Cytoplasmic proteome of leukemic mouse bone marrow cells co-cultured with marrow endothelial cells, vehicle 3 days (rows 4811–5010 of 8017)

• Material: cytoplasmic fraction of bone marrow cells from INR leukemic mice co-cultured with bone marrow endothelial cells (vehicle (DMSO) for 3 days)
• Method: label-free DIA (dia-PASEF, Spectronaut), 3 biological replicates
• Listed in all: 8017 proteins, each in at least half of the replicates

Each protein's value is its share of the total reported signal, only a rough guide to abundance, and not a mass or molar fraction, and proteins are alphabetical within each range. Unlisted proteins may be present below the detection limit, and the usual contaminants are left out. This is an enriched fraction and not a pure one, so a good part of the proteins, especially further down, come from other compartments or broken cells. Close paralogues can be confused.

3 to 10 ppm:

| gene | accession | description | annotated in |
| --- | --- | --- | --- |
| Abcb1b | P06795 | ATP-dependent translocase ABCB1 | cell membrane and apical cell membrane |
| Abcd3 | P55096 | ATP-binding cassette sub-family D member 3 | peroxisome |
| Acot2 | Q9QYR9 | Acyl-coenzyme A thioesterase 2, mitochondrial | mitochondrion |
| Acss1 | Q99NB1 | Acetyl-coenzyme A synthetase 2-like, mitochondrial | mitochondrion |
| Actr5 | Q80US4 | Actin-related protein 5 | nucleus |
| Adam17 | Q9Z0F8 | Disintegrin and metalloproteinase domain-containing protein 17 | cell membrane and secreted |
| Amot | Q8VHG2 | Angiomotin | cell junction and tight junction |
| Amz2 | Q400C8 | Archaemetzincin-2 |  |
| Anapc16 | Q9CPV2 | Anaphase-promoting complex subunit 16 | cytoplasm and nucleus |
| Ankrd13d | Q6PD24 | Ankyrin repeat domain-containing protein 13D | cell membrane and late endosome |
| Arhgef15 | Q5FWH6 | Rho guanine nucleotide exchange factor 15 | cell projection and dendrite |
| Arhgef40 | Q3UPH7 | Rho guanine nucleotide exchange factor 40 | cytoplasm |
| Arid4b | A2CG63 | AT-rich interactive domain-containing protein 4B | nucleus |
| Atn1 | O35126 | Atrophin-1 | cytoplasm and perinuclear region |
| Atp5pf | P97450 | ATP synthase peripheral stalk subunit F6, mitochondrial | mitochondrion |
| Atxn7l3b | Q3UD01 | Ataxin-7-like protein 3B | cytoplasm |
| B4galt1 | P15535 | Beta-1,4-galactosyltransferase 1 | Golgi and cell membrane |
| Btg1 | P62325 | Protein BTG1 |  |
| Castor1 | Q9CWQ8 | Cytosolic arginine sensor for mTORC1 subunit 1 | cytoplasm and cytosol |
| Cbfa2t3 | O54972 | Protein CBFA2T3 | nucleus and nucleolus |
| Ccdc85c | E9Q6B2 | Coiled-coil domain-containing protein 85C | cell junction and tight junction |
| Cd82 | P40237 | CD82 antigen | cell membrane and cytoplasmic vesicle |
| Cdin1 | Q3U4G0 | CDAN1-interacting nuclease 1 | nucleus and cytoplasm |
| Cept1 | Q8BGS7 | Choline/ethanolaminephosphotransferase 1 | endoplasmic reticulum and nucleus |
| Cfap298 | Q8BL95 | Cilia- and flagella-associated protein 298 | cytoplasm and cytoskeleton |
| Chd9 | Q8BYH8 | Chromodomain-helicase-DNA-binding protein 9 | cytoplasm and nucleus |
| Chek1 | O35280 | Serine/threonine-protein kinase Chk1 | nucleus and chromosome |
| Clpb | Q60649 | Mitochondrial disaggregase | mitochondrion |
| Cmss1 | Q9CZT6 | Protein CMSS1 |  |
| Cmtr2 | Q8BWQ4 | Cap-specific mRNA (nucleoside-2'-O-)-methyltransferase 2 | nucleus and cytoplasm |
| Col18a1 | P39061 | Collagen alpha-1(XVIII) chain | secreted and extracellular space |
| Copz2 | Q9JHH9 | Coatomer subunit zeta-2 | cytoplasm and cytosol |
| Dcaf10 | A2AKB9 | DDB1- and CUL4-associated factor 10 |  |
| Dcaf6 | Q9DC22 | DDB1- and CUL4-associated factor 6 | nucleus |
| Ddx54 | Q8K4L0 | ATP-dependent RNA helicase DDX54 | nucleus and nucleolus |
| Dhx32 | Q8BZS9 | Putative pre-mRNA-splicing factor ATP-dependent RNA helicase DHX32 | nucleus and mitochondrion |
| Dpp4 | P28843 | Dipeptidyl peptidase 4 | secreted and cell membrane |
| Dynlt2b | Q9CQ66 | Dynein light chain Tctex-type protein 2B | dynein axonemal particle |
| Ebp | P70245 | 3-beta-hydroxysteroid-Delta(8),Delta(7)-isomerase | endoplasmic reticulum and nucleus |
| Elac1 | Q8VEB6 | Zinc phosphodiesterase ELAC protein 1 | cytoplasm and cytosol |
| Emc7 | Q9EP72 | Endoplasmic reticulum membrane protein complex subunit 7 | endoplasmic reticulum |
| Enpp1 | P06802 | Ectonucleotide pyrophosphatase/phosphodiesterase family member 1 | cell membrane and basolateral cell membrane |
| Eola1 | Q9D1F3 | Protein EOLA1 |  |
| Eurl | Q9D7G4 | Protein EURL homolog |  |
| Evi2b | Q8VD58 | Protein EVI2B | membrane |
| Fam3c | Q91VU0 | Protein FAM3C | secreted and cytoplasmic vesicle |
| Fem1aa | Q9Z2G1 | Protein fem-1 homolog A-A | mitochondrion and cytoplasm |
| Fgd6 | Q69ZL1 | FYVE, RhoGEF and PH domain-containing protein 6 | cytoplasm and cytoskeleton |
| Flot1 | O08917 | Flotillin-1 | cell membrane and endosome |
| Ftsj1 | Q8CBC7 | tRNA (cytidine(32)/guanosine(34)-2'-O)-methyltransferase | cytoplasm and nucleus |
| Galnt2 | Q6PB93 | Polypeptide N-acetylgalactosaminyltransferase 2 | Golgi and secreted |
| Gas2l3 | Q3UWW6 | GAS2-like protein 3 | cytoplasm and cytoskeleton |
| Gatad2b | Q8VHR5 | Transcriptional repressor p66-beta | nucleus and chromosome |
| Gdpgp1 | Q3TLS3 | GDP-D-glucose phosphorylase 1 | cytoplasm |
| Gpatch4 | Q3TFK5 | G patch domain-containing protein 4 |  |
| Gstm7 | Q80W21 | Glutathione S-transferase Mu 7 | cytoplasm |
| Hbb-b1 | P02088 | Hemoglobin subunit beta-1 |  |
| Hck | P08103 | Tyrosine-protein kinase HCK | cytoplasmic vesicle and secretory vesicle |
| Hltf | Q6PCN7 | Helicase-like transcription factor | cytoplasm and nucleus |
| Hsd3b7 | Q9EQC1 | 3 beta-hydroxysteroid dehydrogenase type 7 | endoplasmic reticulum |
| Hspa13 | Q8BM72 | Heat shock 70 kDa protein 13 | microsome and endoplasmic reticulum |
| Ifitm2 | Q99J93 | Interferon-induced transmembrane protein 2 | cell membrane and lysosome |
| Ift25 | Q9D6H2 | Intraflagellar transport protein 25 homolog | cell projection and cilium |
| Immt | Q8CAQ8 | MICOS complex subunit Mic60 | mitochondrion |
| Inpp5j | P59644 | Phosphatidylinositol 4,5-bisphosphate 5-phosphatase A | cytoplasm |
| Irgm1 | Q60766 | Immunity-related GTPase family M protein 1 | Golgi and cell membrane |
| Iscu | Q9D7P6 | Iron-sulfur cluster assembly enzyme ISCU | mitochondrion |
| Isoc2a | P85094 | Isochorismatase domain-containing protein 2A | cytoplasm and nucleus |
| Itm2b | O89051 | Integral membrane protein 2B | Golgi and cell membrane |
| Itpkc | Q7TS72 | Inositol-trisphosphate 3-kinase C | nucleus and cytoplasm |
| Kat5 | Q8CHK4 | Histone acetyltransferase KAT5 | nucleus and chromosome |
| Kat8 | Q9D1P2 | Histone acetyltransferase KAT8 | nucleus and chromosome |
| Kctd21 | Q3URF8 | BTB/POZ domain-containing protein KCTD21 |  |
| Kdm2b | Q6P1G2 | Lysine-specific demethylase 2B | nucleus and nucleolus |
| Kgd4 | Q9CQX8 | Alpha-ketoglutarate dehydrogenase component 4 | mitochondrion |
| Kif16b | B1AVY7 | Kinesin-like protein KIF16B | cytoplasm and cytoskeleton |
| Kifap3 | P70188 | Kinesin-associated protein 3 |  |
| Lnpk | Q7TQ95 | Endoplasmic reticulum junction formation protein lunapark | endoplasmic reticulum |
| Lpin2 | Q99PI5 | Phosphatidate phosphatase LPIN2 | nucleus and cytoplasm |
| Lztr1 | Q9CQ33 | Leucine-zipper-like transcriptional regulator 1 | endomembrane system and recycling endosome |
| Magi3 | Q9EQJ9 | Membrane-associated guanylate kinase, WW and PDZ domain-containing protein 3 | cell membrane and cell junction |
| Magt1 | Q9CQY5 | Dolichyl-diphosphooligosaccharide--protein glycosyltransferase subunit MAGT1 | cell membrane and endoplasmic reticulum |
| Mast4 | Q811L6 | Microtubule-associated serine/threonine-protein kinase 4 | cytoplasm |
| Mcm3ap | Q9WUU9 | Germinal-center associated nuclear protein | cytoplasm and nucleus |
| Meak7 | Q8K0P3 | MTOR-associated protein MEAK7 | membrane and cytoplasm |
| Med10 | Q9CXU0 | Mediator of RNA polymerase II transcription subunit 10 | nucleus |
| Med14 | A2ABV5 | Mediator of RNA polymerase II transcription subunit 14 | nucleus |
| Med15 | Q924H2 | Mediator of RNA polymerase II transcription subunit 15 | cytoplasm and nucleus |
| Med23 | Q80YQ2 | Mediator of RNA polymerase II transcription subunit 23 | nucleus |
| Mettl4 | Q3U034 | N(6)-adenine-specific methyltransferase METTL4 | nucleus |
| Mief1 | Q8BGV8 | Mitochondrial dynamics protein MID51 | mitochondrion |
| Mier3 | Q3UHF3 | Mesoderm induction early response protein 3 | nucleus |
| Mlxip | Q2VPU4 | MLX-interacting protein | cytoplasm and nucleus |
| Mmab | Q9D273 | Corrinoid adenosyltransferase MMAB | mitochondrion |
| Mob3c | Q8BJG4 | MOB kinase activator 3C |  |
| Mpdu1 | Q9R0Q9 | Mannose-P-dolichol utilization defect 1 protein | membrane |
| Mrpl40 | Q9Z2Q5 | Large ribosomal subunit protein mL40 | mitochondrion |
| Mrpl46 | Q9EQI8 | Large ribosomal subunit protein mL46 | mitochondrion |
| Mrps34 | Q9JIK9 | Small ribosomal subunit protein mS34 | mitochondrion |
| Msh3 | P13705 | DNA mismatch repair protein Msh3 |  |
| Msmo1 | Q9CRA4 | Methylsterol monooxygenase 1 | endoplasmic reticulum |
| Mtarc2 | Q922Q1 | Mitochondrial amidoxime reducing component 2 | mitochondrion and peroxisome |
| Naa80 | Q9R123 | N-alpha-acetyltransferase 80 | cytoplasm and cytosol |
| Nabp2 | Q8R2Y9 | SOSS complex subunit B1 | nucleus |
| Nckap5l | Q6GQX2 | Nck-associated protein 5-like | cytoplasm and cytoskeleton |
| Ndor1 | A2AI05 | NADPH-dependent diflavin oxidoreductase 1 | cytoplasm and perinuclear region |
| Ndufa4 | Q62425 | Cytochrome c oxidase subunit NDUFA4 | mitochondrion |
| Ndufa8 | Q9DCJ5 | NADH dehydrogenase [ubiquinone] 1 alpha subcomplex subunit 8 | mitochondrion |
| Ndufaf7 | Q9CWG8 | Protein arginine methyltransferase NDUFAF7, mitochondrial | mitochondrion |
| Nfx1 | B1AY10 | Transcriptional repressor NF-X1 | nucleus |
| Ngdn | Q9DB96 | Neuroguidin | nucleus and nucleolus |
| Nifk | Q91VE6 | MKI67 FHA domain-interacting nucleolar phosphoprotein | nucleus and nucleolus |
| Ninj1 | O70131 | Ninjurin-1 | cell membrane and synaptic cell membrane |
| Nktr | P30415 | NK-tumor recognition protein | cell membrane |
| Nmnat1 | Q9EPA7 | Nicotinamide/nicotinic acid mononucleotide adenylyltransferase 1 | nucleus and cytoplasm |
| Nol10 | Q5RJG1 | Nucleolar protein 10 | nucleus and nucleolus |
| Nol11 | Q8BJW5 | Nucleolar protein 11 | nucleus and nucleolus |
| Nrde2 | Q80XC6 | Nuclear exosome regulator NRDE2 | nucleus and nucleolus |
| Nsd3 | Q6P2L6 | Histone-lysine N-methyltransferase NSD3 | nucleus and chromosome |
| Nudt18 | Q3U2V3 | 8-oxo-dGDP phosphatase NUDT18 |  |
| Nufip1 | Q9QXX8 | FMR1-interacting protein NUFIP1 | nucleus |
| Ociad1 | Q9CRD0 | OCIA domain-containing protein 1 | endosome |
| Pacc1 | Q9D771 | Proton-activated chloride channel | cell membrane |
| Pag1 | Q3U1F9 | Phosphoprotein associated with glycosphingolipid-enriched microdomains 1 | cell membrane |
| Pak1 | O88643 | Serine/threonine-protein kinase PAK 1 | cytoplasm and cell junction |
| Phospho1 | Q8R2H9 | Phosphoethanolamine/phosphocholine phosphatase | extracellular vesicle |
| Phospho2 | Q9D9M5 | Pyridoxal phosphate phosphatase PHOSPHO2 |  |
| Pip4p1 | Q3TWL2 | Type 1 phosphatidylinositol 4,5-bisphosphate 4-phosphatase | late endosome membrane and lysosome |
| Pkig | O70139 | cAMP-dependent protein kinase inhibitor gamma |  |
| Plp2 | Q9R1Q7 | Proteolipid protein 2 | membrane |
| Pofut1 | Q91ZW2 | GDP-fucose protein O-fucosyltransferase 1 | endoplasmic reticulum |
| Proser1 | Q5PRE5 | Proline and serine-rich protein 1 |  |
| Ptpn14 | Q62130 | Tyrosine-protein phosphatase non-receptor type 14 | cytoplasm and cytoskeleton |
| Ptprb | B2RU80 | Receptor-type tyrosine-protein phosphatase beta | membrane |
| Q9CWU4 | Q9CWU4 | UPF0690 protein C1orf52 homolog |  |
| Q9D7E4 | Q9D7E4 | UPF0449 protein C19orf25 homolog |  |
| Rabac1 | Q9Z0S9 | Prenylated Rab acceptor protein 1 | cell membrane and cytoplasm |
| Rad51ap1 | Q8C551 | RAD51-associated protein 1 | chromosome and nucleus |
| Rap1gap2 | Q5SVL6 | Rap1 GTPase-activating protein 2 | cytoplasm |
| Rbks | Q8R1Q9 | Ribokinase | cytoplasm and nucleus |
| Rbmx2 | Q8R0F5 | RNA-binding motif protein, X-linked 2 | nucleus |
| Retreg3 | Q9CQV4 | Reticulophagy regulator 3 | endoplasmic reticulum |
| Rmc1 | Q8VC42 | Regulator of MON1-CCZ1 complex | lysosome and late endosome membrane |
| Rnf138 | Q9CQE0 | E3 ubiquitin-protein ligase RNF138 | chromosome |
| Rpf2 | Q9JJ80 | Ribosome production factor 2 homolog | nucleus and nucleolus |
| Rtf2 | Q99K95 | Replication termination factor 2 | chromosome |
| Sap30 | O88574 | Histone deacetylase complex subunit SAP30 | nucleus |
| Sdf2 | Q9DCT5 | Stromal cell-derived factor 2 | secreted |
| Sec14l1 | A8Y5H7 | SEC14-like protein 1 | cytoplasm and Golgi |
| Selenot | P62342 | Thioredoxin reductase-like selenoprotein T | endoplasmic reticulum |
| Serhl | Q9EPB5 | Serine hydrolase-like protein | cytoplasm and perinuclear region |
| Serpinc1 | P32261 | Antithrombin-III | secreted and extracellular space |
| Sfxn3 | Q91V61 | Sideroflexin-3 | mitochondrion |
| Sh2d3c | Q9QZS8 | SH2 domain-containing protein 3C | cytoplasm and cell membrane |
| Sh3bp2 | Q06649 | SH3 domain-binding protein 2 |  |
| Sil1 | Q9EPK6 | Nucleotide exchange factor SIL1 | endoplasmic reticulum |
| Slc25a11 | Q9CR62 | Mitochondrial 2-oxoglutarate/malate carrier protein | mitochondrion |
| Slc30a7 | Q9JKN1 | Zinc transporter 7 | Golgi and cytoplasmic vesicle |
| Slc4a7 | Q8BTY2 | Sodium bicarbonate cotransporter 3 | basolateral cell membrane and apical cell membrane |
| Slc9a8 | Q8R4D1 | Sodium/hydrogen exchanger 8 | Golgi and endosome |
| Smcr8 | Q3UMB5 | Guanine nucleotide exchange protein SMCR8 | cytoplasm and nucleus |
| Smug1 | Q6P5C5 | Single-strand selective monofunctional uracil DNA glycosylase | nucleus |
| Snrk | Q8VDU5 | SNF-related serine/threonine-protein kinase | nucleus |
| Snx24 | Q9CRB0 | Sorting nexin-24 | cytoplasmic vesicle membrane |
| Spdl1 | Q923A2 | Protein Spindly | cytoplasm and cytoskeleton |
| Spi1 | P17433 | Transcription factor PU.1 | nucleus |
| Stk11 | Q9WTK7 | Serine/threonine-protein kinase STK11 | nucleus and cytoplasm |
| Taf10 | Q8K0H5 | Transcription initiation factor TFIID subunit 10 | nucleus |
| Tbrg4 | Q91YM4 | FAST kinase domain-containing protein 4 | mitochondrion |
| Tfe3 | Q64092 | Transcription factor E3 | cytoplasm and cytosol |
| Thap12 | Q9CUX1 | 52 kDa repressor of the inhibitor of the protein kinase |  |
| Thoc7 | Q7TMY4 | THO complex subunit 7 homolog | cytoplasm and nucleus |
| Tmem168 | Q91VX9 | Transmembrane protein 168 | nucleus |
| Tmem63a | Q91YT8 | Mechanosensitive cation channel TMEM63A | lysosome and early endosome membrane |
| Tnfaip2 | Q61333 | Tumor necrosis factor alpha-induced protein 2 |  |
| Tox4 | Q8BU11 | TOX high mobility group box family member 4 | nucleus and chromosome |
| Tpk1 | Q9R0M5 | Thiamine pyrophosphokinase 1 |  |
| Traf2 | P39429 | TNF receptor-associated factor 2 | cytoplasm |
| Trappc14 | Q3UTZ3 | Trafficking protein particle complex subunit 14 | cytoplasm and cytoskeleton |
| Trerf1 | Q8BXJ2 | Transcriptional-regulating factor 1 | nucleus |
| Trim24 | Q64127 | Transcription intermediary factor 1-alpha | nucleus and cytoplasm |
| Trim26 | Q99PN3 | Tripartite motif-containing protein 26 | cytoplasm and nucleus |
| Trim27 | Q62158 | Zinc finger protein RFP | nucleus and cytoplasm |
| Trmt10a | Q8C1Z8 | tRNA methyltransferase 10 homolog A | nucleus and nucleolus |
| Tspan14 | Q8QZY6 | Tetraspanin-14 | cell membrane |
| Uhrf2 | Q7TMI3 | E3 ubiquitin-protein ligase UHRF2 | nucleus and chromosome |
| Uxs1 | Q91XL3 | UDP-glucuronic acid decarboxylase 1 | Golgi |
| Wbp4 | Q61048 | WW domain-binding protein 4 | nucleus |
| Wdr59 | Q8C0M0 | GATOR2 complex protein WDR59 | lysosome |
| Whr1 | Q9JHN8 | Winged helix repair factor 1 | nucleus |
| Wrap53 | Q8VC51 | Telomerase Cajal body protein 1 | nucleus and cajal body |
| Xpa | Q64267 | DNA repair protein complementing XP-A cells homolog | nucleus |
| Yipf3 | Q3UDR8 | Protein YIPF3 | cell membrane and Golgi |
| Zc3h14 | Q8BJ05 | Zinc finger CCCH domain-containing protein 14 | nucleus |
| Zc3hav1l | Q8BFR1 | Zinc finger CCCH-type antiviral protein 1-like |  |
| Zfp809 | G3X9G7 | Zinc finger protein 809 | nucleus |
| Zmpste24 | Q80W54 | CAAX prenyl protease 1 homolog | endoplasmic reticulum and nucleus |
| Znf24 | Q91VN1 | Zinc finger protein 24 | nucleus |
| Znf330 | Q922H9 | Zinc finger protein 330 | nucleus and nucleolus |
| Znf654 | Q9DAU9 | Zinc finger protein 654 | nucleus |